I79_025138, Nucleolar protein 9, Cricetulus griseus

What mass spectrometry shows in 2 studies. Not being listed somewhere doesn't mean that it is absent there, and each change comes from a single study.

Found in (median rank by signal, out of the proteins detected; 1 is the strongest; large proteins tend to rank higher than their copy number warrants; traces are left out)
CHO-K1GS cells [rank 1200 of 4700 (1 study)]
V79 cells [rank 1400 of 2200 (1 study)]
CHO-K1 cells [rank 2700 of 4400 (1 study)]

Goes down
non-antibody-producing CHO-K1GS cells grown in shake-flask culture | stationary phase (168 h) vs exponential growth phase (96 h) | 1.6× (n=4)